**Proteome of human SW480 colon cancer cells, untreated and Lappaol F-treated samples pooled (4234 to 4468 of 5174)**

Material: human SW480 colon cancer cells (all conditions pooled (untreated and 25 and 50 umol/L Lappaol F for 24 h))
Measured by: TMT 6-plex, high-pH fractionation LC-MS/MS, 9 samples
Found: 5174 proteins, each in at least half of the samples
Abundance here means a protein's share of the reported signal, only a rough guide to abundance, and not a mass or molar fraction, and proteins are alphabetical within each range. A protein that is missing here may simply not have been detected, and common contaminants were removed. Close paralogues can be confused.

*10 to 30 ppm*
{"gene_name": "ABI2", "protein": "Abl interactor 2"}
{"gene_name": "AGA", "protein": "N(4)-(beta-N-acetylglucosaminyl)-L-asparaginase"}
{"gene_name": "AGFG2", "protein": "Arf-GAP domain and FG repeat-containing protein 2"}
{"gene_name": "AIDA", "protein": "Axin interactor, dorsalization-associated protein"}
{"gene_name": "ALDH6A1", "protein": "Methylmalonate-semialdehyde/malonate-semialdehyde dehydrogenase [acylating], mitochondrial"}
{"gene_name": "AMDHD2", "protein": "N-acetylglucosamine-6-phosphate deacetylase"}
{"gene_name": "ANAPC4", "protein": "Anaphase-promoting complex subunit 4"}
{"gene_name": "ANTXR1", "protein": "Anthrax toxin receptor 1"}
{"gene_name": "ARB2A", "protein": "Cotranscriptional regulator ARB2A"}
{"gene_name": "ARIH2", "protein": "E3 ubiquitin-protein ligase ARIH2"}
{"gene_name": "ARL8A", "protein": "ADP-ribosylation factor-like protein 8A"}
{"gene_name": "ARRB2", "protein": "Beta-arrestin-2"}
{"gene_name": "ASRGL1", "protein": "Isoaspartyl peptidase/L-asparaginase"}
{"gene_name": "ATF7IP", "protein": "Activating transcription factor 7-interacting protein 1"}
{"gene_name": "ATP2B4", "protein": "Plasma membrane calcium-transporting ATPase 4"}
{"gene_name": "AURKB", "protein": "Aurora kinase B"}
{"gene_name": "AVL9", "protein": "Late secretory pathway protein AVL9 homolog"}
{"gene_name": "BCL2L1", "protein": "Bcl-2-like protein 1"}
{"gene_name": "BCL2L12", "protein": "Bcl-2-like protein 12"}
{"gene_name": "BLOC1S5", "protein": "Biogenesis of lysosome-related organelles complex 1 subunit 5"}
{"gene_name": "BRD1", "protein": "Bromodomain-containing protein 1"}
{"gene_name": "BSDC1", "protein": "BSD domain-containing protein 1"}
{"gene_name": "C17orf75", "protein": "Protein Njmu-R1"}
{"gene_name": "C1orf50", "protein": "Uncharacterized protein C1orf50"}
{"gene_name": "C2orf69", "protein": "Mitochondrial protein C2orf69"}
{"gene_name": "CAMSAP1", "protein": "Calmodulin-regulated spectrin-associated protein 1"}
{"gene_name": "CAMSAP2", "protein": "Calmodulin-regulated spectrin-associated protein 2"}
{"gene_name": "CCDC117", "protein": "Coiled-coil domain-containing protein 117"}
{"gene_name": "CCDC137", "protein": "Coiled-coil domain-containing protein 137"}
{"gene_name": "CCDC167", "protein": "Coiled-coil domain-containing protein 167"}
{"gene_name": "CCDC43", "protein": "Coiled-coil domain-containing protein 43"}
{"gene_name": "CDC42BPA", "protein": "Serine/threonine-protein kinase MRCK alpha"}
{"gene_name": "CDIPT", "protein": "CDP-diacylglycerol--inositol 3-phosphatidyltransferase"}
{"gene_name": "CDK16", "protein": "Cyclin-dependent kinase 16"}
{"gene_name": "CENPB", "protein": "Major centromere autoantigen B"}
{"gene_name": "CHCHD5", "protein": "Coiled-coil-helix-coiled-coil-helix domain-containing protein 5"}
{"gene_name": "CHD1L", "protein": "Chromodomain-helicase-DNA-binding protein 1-like"}
{"gene_name": "CHID1", "protein": "Chitinase domain-containing protein 1"}
{"gene_name": "COL14A1", "protein": "Collagen alpha-1(XIV) chain"}
{"gene_name": "COMMD8", "protein": "COMM domain-containing protein 8"}
{"gene_name": "CORO1A", "protein": "Coronin-1A"}
{"gene_name": "COX17", "protein": "Cytochrome c oxidase copper chaperone"}
{"gene_name": "CSPG4", "protein": "Chondroitin sulfate proteoglycan 4"}
{"gene_name": "CWC25", "protein": "Pre-mRNA-splicing factor CWC25 homolog"}
{"gene_name": "CYB5R2", "protein": "NADH-cytochrome b5 reductase 2"}
{"gene_name": "DAPK3", "protein": "Death-associated protein kinase 3"}
{"gene_name": "DCAF16", "protein": "DDB1- and CUL4-associated factor 16"}
{"gene_name": "DCUN1D3", "protein": "DCN1-like protein 3"}
{"gene_name": "DHX34", "protein": "Probable ATP-dependent RNA helicase DHX34"}
{"gene_name": "DIPK2A", "protein": "Divergent protein kinase domain 2A"}
{"gene_name": "DOCK9", "protein": "Dedicator of cytokinesis protein 9"}
{"gene_name": "DUSP9", "protein": "Dual specificity protein phosphatase 9"}
{"gene_name": "E2F4", "protein": "Transcription factor E2F4"}
{"gene_name": "ECD", "protein": "Protein ecdysoneless homolog"}
{"gene_name": "EFNB2", "protein": "Ephrin-B2"}
{"gene_name": "EIF2B4", "protein": "Translation initiation factor eIF2B subunit delta"}
{"gene_name": "ELP4", "protein": "Elongator complex protein 4"}
{"gene_name": "EPHX2", "protein": "Bifunctional epoxide hydrolase 2"}
{"gene_name": "ESPL1", "protein": "Separin"}
{"gene_name": "ETNK1", "protein": "Ethanolamine kinase 1"}
{"gene_name": "EXOC3", "protein": "Exocyst complex component 3"}
{"gene_name": "FAM8A1", "protein": "Protein FAM8A1"}
{"gene_name": "FANCA", "protein": "Fanconi anemia group A protein"}
{"gene_name": "FANCG", "protein": "Fanconi anemia group G protein"}
{"gene_name": "FHL3", "protein": "Four and a half LIM domains protein 3"}
{"gene_name": "FOCAD", "protein": "Focadhesin"}
{"gene_name": "FOSL1", "protein": "Fos-related antigen 1"}
{"gene_name": "FOXK2", "protein": "Forkhead box protein K2"}
{"gene_name": "FSAF1", "protein": "40S small subunit processome assembly factor 1"}
{"gene_name": "GALNS", "protein": "N-acetylgalactosamine-6-sulfatase"}
{"gene_name": "GALNT3", "protein": "Polypeptide N-acetylgalactosaminyltransferase 3"}
{"gene_name": "GATB", "protein": "Glutamyl-tRNA(Gln) amidotransferase subunit B, mitochondrial"}
{"gene_name": "GCDH", "protein": "Glutaryl-CoA dehydrogenase, mitochondrial"}
{"gene_name": "GDAP2", "protein": "Ganglioside-induced differentiation-associated protein 2"}
{"gene_name": "GEMIN6", "protein": "Gem-associated protein 6"}
{"gene_name": "GNG5", "protein": "Guanine nucleotide-binding protein G(I)/G(S)/G(O) subunit gamma-5"}
{"gene_name": "GOLGA7", "protein": "Golgin subfamily A member 7"}
{"gene_name": "GPSM1", "protein": "G-protein-signaling modulator 1"}
{"gene_name": "GRB7", "protein": "Growth factor receptor-bound protein 7"}
{"gene_name": "GSDMD", "protein": "Gasdermin-D"}
{"gene_name": "GTF2A2", "protein": "Transcription initiation factor IIA subunit 2"}
{"gene_name": "GUF1", "protein": "Translation factor GUF1, mitochondrial"}
{"gene_name": "HACD2", "protein": "Very-long-chain (3R)-3-hydroxyacyl-CoA dehydratase 2"}
{"gene_name": "HDDC2", "protein": "5'-deoxynucleotidase HDDC2"}
{"gene_name": "HIP1", "protein": "Huntingtin-interacting protein 1"}
{"gene_name": "HOMER1", "protein": "Homer protein homolog 1"}
{"gene_name": "IFT74", "protein": "Intraflagellar transport protein 74 homolog"}
{"gene_name": "INPP1", "protein": "Inositol polyphosphate 1-phosphatase"}
{"gene_name": "INTS12", "protein": "Integrator complex subunit 12"}
{"gene_name": "INTS8", "protein": "Integrator complex subunit 8"}
{"gene_name": "ISG20L2", "protein": "Interferon-stimulated 20 kDa exonuclease-like 2"}
{"gene_name": "ISOC2", "protein": "Isochorismatase domain-containing protein 2"}
{"gene_name": "ITPA", "protein": "Inosine triphosphate pyrophosphatase"}
{"gene_name": "JAGN1", "protein": "Protein jagunal homolog 1"}
{"gene_name": "KANSL2", "protein": "KAT8 regulatory NSL complex subunit 2"}
{"gene_name": "KATNB1", "protein": "Katanin p80 WD40 repeat-containing subunit B1"}
{"gene_name": "KDM3A", "protein": "Lysine-specific demethylase 3A"}
{"gene_name": "KIDINS220", "protein": "Kinase D-interacting substrate of 220 kDa"}
{"gene_name": "L1CAM", "protein": "Neural cell adhesion molecule L1"}
{"gene_name": "LCMT2", "protein": "tRNA wybutosine-synthesizing protein 4"}
{"gene_name": "LIMK1", "protein": "LIM domain kinase 1"}
{"gene_name": "LLPH", "protein": "Protein LLP homolog"}
{"gene_name": "LNPK", "protein": "Endoplasmic reticulum junction formation protein lunapark"}
{"gene_name": "LPCAT4", "protein": "Lysophospholipid acyltransferase LPCAT4"}
{"gene_name": "LRATD2", "protein": "Protein LRATD2"}
{"gene_name": "LRRC8E", "protein": "Volume-regulated anion channel subunit LRRC8E"}
{"gene_name": "MAN2B2", "protein": "Epididymis-specific alpha-mannosidase"}
{"gene_name": "MAP2", "protein": "Microtubule-associated protein 2"}
{"gene_name": "MAP7D3", "protein": "MAP7 domain-containing protein 3"}
{"gene_name": "MAPKAPK3", "protein": "MAP kinase-activated protein kinase 3"}
{"gene_name": "MARCHF5", "protein": "E3 ubiquitin-protein ligase MARCHF5"}
{"gene_name": "MARS2", "protein": "Methionine--tRNA ligase, mitochondrial"}
{"gene_name": "MASTL", "protein": "Serine/threonine-protein kinase greatwall"}
{"gene_name": "MBLAC2", "protein": "Acyl-coenzyme A thioesterase MBLAC2"}
{"gene_name": "MEAF6", "protein": "Chromatin modification-related protein MEAF6"}
{"gene_name": "MED10", "protein": "Mediator of RNA polymerase II transcription subunit 10"}
{"gene_name": "MED13", "protein": "Mediator of RNA polymerase II transcription subunit 13"}
{"gene_name": "MED13L", "protein": "Mediator of RNA polymerase II transcription subunit 13-like"}
{"gene_name": "MED18", "protein": "Mediator of RNA polymerase II transcription subunit 18"}
{"gene_name": "MED22", "protein": "Mediator of RNA polymerase II transcription subunit 22"}
{"gene_name": "MED6", "protein": "Mediator of RNA polymerase II transcription subunit 6"}
{"gene_name": "MEMO1", "protein": "Protein MEMO1"}
{"gene_name": "MGST1", "protein": "Microsomal glutathione S-transferase 1"}
{"gene_name": "MICAL3", "protein": "[F-actin]-monooxygenase MICAL3"}
{"gene_name": "MICB", "protein": "MHC class I polypeptide-related sequence B"}
{"gene_name": "MIEF1", "protein": "Mitochondrial dynamics protein MIEF1"}
{"gene_name": "MOCS2", "protein": "Molybdopterin synthase catalytic subunit"}
{"gene_name": "MRFAP1", "protein": "MORF4 family-associated protein 1"}
{"gene_name": "MRGBP", "protein": "MRG/MORF4L-binding protein"}
{"gene_name": "MRPL30", "protein": "Large ribosomal subunit protein uL30m"}
{"gene_name": "MRPL32", "protein": "Large ribosomal subunit protein bL32m"}
{"gene_name": "MRPS11", "protein": "Small ribosomal subunit protein uS11m"}
{"gene_name": "MRPS14", "protein": "Small ribosomal subunit protein uS14m"}
{"gene_name": "MRTFB", "protein": "Myocardin-related transcription factor B"}
{"gene_name": "MTIF3", "protein": "Translation initiation factor IF-3, mitochondrial"}
{"gene_name": "MTMR6", "protein": "Phosphatidylinositol-3,5-bisphosphate 3-phosphatase MTMR6"}
{"gene_name": "MUL1", "protein": "Mitochondrial ubiquitin ligase activator of NFKB 1"}
{"gene_name": "MVB12A", "protein": "Multivesicular body subunit 12A"}
{"gene_name": "MYO10", "protein": "Unconventional myosin-X"}
{"gene_name": "NAV1", "protein": "Neuron navigator 1"}
{"gene_name": "NCAPD3", "protein": "Condensin-2 complex subunit D3"}
{"gene_name": "NCAPH2", "protein": "Condensin-2 complex subunit H2"}
{"gene_name": "NCKIPSD", "protein": "NCK-interacting protein with SH3 domain"}
{"gene_name": "NDUFA7", "protein": "NADH dehydrogenase [ubiquinone] 1 alpha subcomplex subunit 7"}
{"gene_name": "NDUFB1", "protein": "NADH dehydrogenase [ubiquinone] 1 beta subcomplex subunit 1"}
{"gene_name": "NEDD4", "protein": "E3 ubiquitin-protein ligase NEDD4"}
{"gene_name": "NEPRO", "protein": "Nucleolus and neural progenitor protein"}
{"gene_name": "NEURL4", "protein": "Neuralized-like protein 4"}
{"gene_name": "NFKBIE", "protein": "NF-kappa-B inhibitor epsilon"}
{"gene_name": "NOVA2", "protein": "RNA-binding protein Nova-2"}
{"gene_name": "NT5DC3", "protein": "5'-nucleotidase domain-containing protein 3"}
{"gene_name": "NUDT12", "protein": "NAD-capped RNA hydrolase NUDT12"}
{"gene_name": "NUDT4", "protein": "Diphosphoinositol polyphosphate phosphohydrolase 2"}
{"gene_name": "OTUD4", "protein": "OTU domain-containing protein 4"}
{"gene_name": "PARS2", "protein": "Probable proline--tRNA ligase, mitochondrial"}
{"gene_name": "PCCA", "protein": "Propionyl-CoA carboxylase alpha chain, mitochondrial"}
{"gene_name": "PCIF1", "protein": "mRNA (2'-O-methyladenosine-N(6)-)-methyltransferase"}
{"gene_name": "PCTP", "protein": "Phosphatidylcholine transfer protein"}
{"gene_name": "PDE4DIP", "protein": "Myomegalin"}
{"gene_name": "PEX11B", "protein": "Peroxisomal membrane protein 11B"}
{"gene_name": "PIGT", "protein": "GPI-anchor transamidase component PIGT"}
{"gene_name": "PIP4P1", "protein": "Type 1 phosphatidylinositol 4,5-bisphosphate 4-phosphatase"}
{"gene_name": "POGLUT2", "protein": "Protein O-glucosyltransferase 2"}
{"gene_name": "POLR2I", "protein": "DNA-directed RNA polymerase II subunit RPB9"}
{"gene_name": "POMK", "protein": "Protein O-mannose kinase"}
{"gene_name": "POP7", "protein": "Ribonuclease P protein subunit p20"}
{"gene_name": "PPP2R5A", "protein": "Serine/threonine-protein phosphatase 2A 56 kDa regulatory subunit alpha isoform"}
{"gene_name": "PRAG1", "protein": "Inactive tyrosine-protein kinase PRAG1"}
{"gene_name": "PROSER2", "protein": "Proline and serine-rich protein 2"}
{"gene_name": "PRPF18", "protein": "Pre-mRNA-splicing factor 18"}
{"gene_name": "PSMC3IP", "protein": "Homologous-pairing protein 2 homolog"}
{"gene_name": "PTPRA", "protein": "Receptor-type tyrosine-protein phosphatase alpha"}
{"gene_name": "PYURF", "protein": "Protein preY, mitochondrial"}
{"gene_name": "QKI", "protein": "KH domain-containing RNA-binding protein QKI"}
{"gene_name": "QRSL1", "protein": "Glutamyl-tRNA(Gln) amidotransferase subunit A, mitochondrial"}
{"gene_name": "RAB8B", "protein": "Ras-related protein Rab-8B"}
{"gene_name": "RAPGEF1", "protein": "Rap guanine nucleotide exchange factor 1"}
{"gene_name": "RAPH1", "protein": "Ras-associated and pleckstrin homology domains-containing protein 1"}
{"gene_name": "RASA3/RASA2", "protein": "Ras GTPase-activating protein 3"}
{"gene_name": "RBMXL1", "protein": "RNA binding motif protein, X-linked-like-1"}
{"gene_name": "REPIN1", "protein": "DNA-binding protein REPIN1"}
{"gene_name": "RIC8B", "protein": "Chaperone Ric-8B"}
{"gene_name": "RING1", "protein": "E3 ubiquitin-protein ligase RING1"}
{"gene_name": "RINT1", "protein": "RAD50-interacting protein 1"}
{"gene_name": "RMI2", "protein": "RecQ-mediated genome instability protein 2"}
{"gene_name": "RNASEH2C", "protein": "Ribonuclease H2 subunit C"}
{"gene_name": "RNF185", "protein": "E3 ubiquitin-protein ligase RNF185"}
{"gene_name": "RPP25L", "protein": "Ribonuclease P protein subunit p25-like protein"}
{"gene_name": "RPS6KA5", "protein": "Ribosomal protein S6 kinase alpha-5"}
{"gene_name": "RRM2B", "protein": "Ribonucleoside-diphosphate reductase subunit M2 B"}
{"gene_name": "RRP8", "protein": "Ribosomal RNA-processing protein 8"}
{"gene_name": "RTN4IP1", "protein": "NAD(P)H oxidoreductase RTN4IP1, mitochondrial"}
{"gene_name": "SCPEP1", "protein": "Retinoid-inducible serine carboxypeptidase"}
{"gene_name": "SH2D4A", "protein": "SH2 domain-containing protein 4A"}
{"gene_name": "SINHCAF", "protein": "SIN3-HDAC complex-associated factor"}
{"gene_name": "SIRT6", "protein": "NAD-dependent protein deacylase sirtuin-6"}
{"gene_name": "SKIC2", "protein": "Superkiller complex protein 2"}
{"gene_name": "SLC16A1", "protein": "Monocarboxylate transporter 1"}
{"gene_name": "SLC25A15", "protein": "Mitochondrial ornithine transporter 1"}
{"gene_name": "SLC25A28", "protein": "Mitoferrin-2"}
{"gene_name": "SMG7", "protein": "Nonsense-mediated mRNA decay factor SMG7"}
{"gene_name": "SNRPE", "protein": "Small nuclear ribonucleoprotein E"}
{"gene_name": "SULT1A4/SULT1A3", "protein": "Sulfotransferase 1A4"}
{"gene_name": "SUOX", "protein": "Sulfite oxidase, mitochondrial"}
{"gene_name": "SURF4", "protein": "Surfeit locus protein 4"}
{"gene_name": "TAF1C", "protein": "TATA box-binding protein-associated factor RNA polymerase I subunit C"}
{"gene_name": "TAF9", "protein": "Transcription initiation factor TFIID subunit 9"}
{"gene_name": "TBC1D13", "protein": "TBC1 domain family member 13"}
{"gene_name": "TEX2", "protein": "Testis-expressed protein 2"}
{"gene_name": "TEX30", "protein": "Testis-expressed protein 30"}
{"gene_name": "TGIF2/TGIF1", "protein": "Homeobox protein TGIF2"}
{"gene_name": "TGM2", "protein": "Protein-glutamine gamma-glutamyltransferase 2"}
{"gene_name": "THBS1", "protein": "Thrombospondin-1"}
{"gene_name": "THOC7", "protein": "THO complex subunit 7"}
{"gene_name": "TIMELESS", "protein": "Protein timeless homolog"}
{"gene_name": "TMED8", "protein": "Protein TMED8"}
{"gene_name": "TMEM106B", "protein": "Transmembrane protein 106B"}
{"gene_name": "TMEM126A", "protein": "Transmembrane protein 126A"}
{"gene_name": "TMT1B", "protein": "Thiol S-methyltransferase TMT1B"}
{"gene_name": "TNIK", "protein": "TRAF2 and NCK-interacting protein kinase"}
{"gene_name": "TOR1A", "protein": "Torsin-1A"}
{"gene_name": "TRIT1", "protein": "tRNA dimethylallyltransferase"}
{"gene_name": "TRMU", "protein": "Mitochondrial tRNA-specific 2-thiouridylase 1"}
{"gene_name": "TYMP", "protein": "Thymidine phosphorylase"}
{"gene_name": "UBAC2", "protein": "Ubiquitin-associated domain-containing protein 2"}
{"gene_name": "UBE2G2", "protein": "Ubiquitin-conjugating enzyme E2 G2"}
{"gene_name": "UQCC2", "protein": "Ubiquinol-cytochrome c reductase complex assembly factor 2"}
{"gene_name": "WDR37", "protein": "WD repeat-containing protein 37"}
{"gene_name": "ZC3H7A", "protein": "Zinc finger CCCH domain-containing protein 7A"}
{"gene_name": "ZCCHC3", "protein": "Zinc finger CCHC domain-containing protein 3"}
{"gene_name": "ZFYVE19", "protein": "Abscission/NoCut checkpoint regulator"}
{"gene_name": "ZMYND8", "protein": "MYND-type zinc finger-containing chromatin reader ZMYND8"}
{"gene_name": "ZNF14/ZNF699/ZNF124/…", "protein": "Zinc finger protein 14"}
{"gene_name": "ZNF503", "protein": "Zinc finger protein 503"}
{"gene_name": "ZNF609", "protein": "Zinc finger protein 609"}